## TBK1 immunoprecipitation (Abcam antibody) versus control IgG in human iPSC-derived neurons

TBK1 is a serine/threonine kinase that phosphorylates autophagy receptors such as optineurin and p62 and signals in innate immunity. Loss-of-function mutations in TBK1 cause amyotrophic lateral sclerosis and frontotemporal dementia. Here TBK1 was immunoprecipitated from lysates of induced neurons made from human induced pluripotent stem cells and harvested at day 17, and its co-purifying proteins were compared with those captured by a non-specific rabbit IgG.

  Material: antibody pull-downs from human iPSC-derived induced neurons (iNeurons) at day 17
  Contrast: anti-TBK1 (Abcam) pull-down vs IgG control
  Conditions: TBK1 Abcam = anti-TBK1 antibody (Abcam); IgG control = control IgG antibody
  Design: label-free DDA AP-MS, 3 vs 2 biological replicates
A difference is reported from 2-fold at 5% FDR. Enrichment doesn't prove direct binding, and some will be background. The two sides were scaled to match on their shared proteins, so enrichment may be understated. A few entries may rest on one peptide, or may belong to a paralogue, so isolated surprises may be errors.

Of 530 proteins tested, 6 were enriched.

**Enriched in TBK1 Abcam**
  TBK1, Serine/threonine-protein kinase TBK1 — 21000x

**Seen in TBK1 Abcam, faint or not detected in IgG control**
  TANK, TRAF family member-associated NF-kappa-B activator — 3/3 replicates
  AZI2, 5-azacytidine-induced protein 2 — 3/3 replicates
  CECR2, Chromatin remodeling regulator CECR2 — 3/3 replicates
  EIF4E2, Eukaryotic translation initiation factor 4E type 2 — 3/3 replicates
  MAP3K4, Mitogen-activated protein kinase kinase kinase 4 — 3/3 replicates

TANK and AZI2 (also called NAP1) are well-known adaptor proteins that bind the C-terminal region of TBK1 and direct it to signalling complexes, so their co-purification with the kinase supports the specificity of the pull-down. Proteins seen only with the TBK1 antibody but lacking a known link to the kinase, such as the chromatin remodelling regulator CECR2, should be treated as candidates rather than established interactors.